== Os04g0469500 protein (Os04g0469500), Oryza sativa ==

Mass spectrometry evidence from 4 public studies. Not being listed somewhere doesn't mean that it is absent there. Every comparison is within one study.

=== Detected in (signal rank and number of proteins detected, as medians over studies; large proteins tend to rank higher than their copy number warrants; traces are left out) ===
- seed [no. 1200 of 6000 (1 study)]
- leaf [no. 2600 of 7500 (3 studies, 1600 to 3300)]
- seedling [no. 2800 of 4200 (1 study)]

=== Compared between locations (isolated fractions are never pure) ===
- Oryza sativa | seed vs leaf | 2.6x higher (n=3)